**Tktl2 (Transketolase-like protein 2) in Mus musculus [Q9D4D4]**

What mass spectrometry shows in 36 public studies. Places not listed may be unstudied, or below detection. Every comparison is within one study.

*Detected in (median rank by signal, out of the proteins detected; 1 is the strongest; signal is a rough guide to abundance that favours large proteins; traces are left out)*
round spermatids — #370 of 6100 (2 studies, 210 to 540)
testis — #620 of 5500 (8 studies, middle half 340 to 810)
subcutaneous white adipose tissue — #1400 of 6900 (2 studies, 990 to 1800)
spermatogonia — #1600 of 7300 (1 study)
brown adipose tissue — #1600 of 6000 (3 studies, 860 to 2700)
late 2-cell embryo — #1800 of 5200 (2 studies, 690 to 2800)
late 1-cell embryo — #1900 of 5200 (2 studies, 720 to 3100)
spermatocytes — #2300 of 7000 (1 study)
MII oocytes — #2100 of 5200 (2 studies, 840 to 3400)
full-grown oocytes — #2100 of 4200 (1 study)
oocytes — #1800 of 2800 (2 studies, 1300 to 2400)
embryonic stem cells — #3300 of 7200 (3 studies, 2700 to 3300)
lung — #3700 of 8500 (2 studies, 2700 to 4800)
CD8+ T cells — #3700 of 7000 (2 studies)
kidney — #3600 of 6600 (2 studies, 3400 to 3900)
bone marrow-derived macrophages — #3700 of 6400 (2 studies, 3000 to 4300)
stomach — #4000 of 7700 (1 study)
gonadal white adipocytes — #4300 of 7600 (1 study)
spleen — #4600 of 8300 (1 study)
intestine — #4700 of 8000 (1 study)

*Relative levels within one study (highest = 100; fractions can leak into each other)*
fractions of neural stem cells: cytosol 100, whole 27

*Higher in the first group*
tibial bone marrow of adult male C57BL/6JCrl mice | adenine-induced chronic kidney disease vs control diet, both vehicle-treated | 1.7-fold (n=5)
oocytes isolated from mouse ovaries | postnatal day 15 vs day 10 | quantified only in P15 (n=6)
sorted male germ cells from mouse testis | zygotene vs leptotene spermatocytes | 1.7-fold (n=3)
sorted male germ cells from mouse testis | early pachytene vs zygotene spermatocytes | 4.1-fold (n=3)
subcutaneous white adipose tissue of male C57BL/6J mice | cold (5 °C) vs thermoneutral (30 °C), 3 weeks | 2.8-fold (n=5)

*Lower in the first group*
B cells purified from lymph nodes of adult C57BL/6 mice | anti-CD40 (40 h) vs naive | 2.4-fold (n=3)
B cells purified from lymph nodes of adult C57BL/6 mice | anti-CD40 + IL-4 (40 h) vs naive | 3.9-fold (n=3)
B cells purified from lymph nodes of adult C57BL/6 mice | anti-IgM (40 h) vs naive | 2.8-fold (n=3)
B cells purified from lymph nodes of adult C57BL/6 mice | anti-IgM + anti-CD40 (40 h) vs naive | 1.7-fold (n=3); this study has 2 more such comparisons
cultured mouse keratinocytes co-cultured with dermal fibroblasts | Foxn1 overexpression vs GFP control, both in hypoxia | 1.9-fold
liver of male C57BL/6J mice | cold (5 °C) vs thermoneutral (30 °C), 3 weeks | 1.6-fold (n=8)
oocyte-like cells (mini-oocytes) induced in culture from mouse embryonic stem cells vs fully grown oocytes collected from ovaries of mice | 4F mini-oocytes (day 21) vs in vivo fully grown oocytes | quantified only in In vivo oocytes (n=3)
oocyte-like cells (mini-oocytes) induced in culture from mouse embryonic stem cells vs fully grown oocytes collected from ovaries of mice | 8F mini-oocytes (day 21) vs in vivo fully grown oocytes | quantified only in In vivo oocytes (n=3)
subcutaneous white adipose tissue of adult male C57BL/6 mice | high-fat diet vs control diet | 2.2-fold (n=6)
subcutaneous white adipose tissue of adult male C57BL/6 mice | high-fat diet in low responders vs control diet | 1.8-fold (n=5)
testis of 11-month-old male mice | human aromatase overexpression (AROM+) vs wild type | 2.2-fold (n=3)
testis of six-week-old male C57 mice | NHWD870 (4 mg/kg, 3 weeks) vs untreated | 1.4-fold (n=3)
visceral white adipose tissue of adult male C57BL/6 mice | high-fat diet in low responders vs control diet | 2.6-fold (n=6)